**XP_003640457.1 – DCC-interacting protein 13-beta, Gallus gallus**

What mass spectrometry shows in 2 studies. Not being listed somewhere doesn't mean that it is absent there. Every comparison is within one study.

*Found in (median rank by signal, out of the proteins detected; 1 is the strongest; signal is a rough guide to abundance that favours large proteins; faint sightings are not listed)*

  upper beak epithelium; no. 560 of 1500 (1 study)
  DF-1 cells (Gallus gallus with Infectious bursal disease virus); no. 920 of 2900 (1 study)
  DF-1 cells; no. 1100 of 2800 (1 study)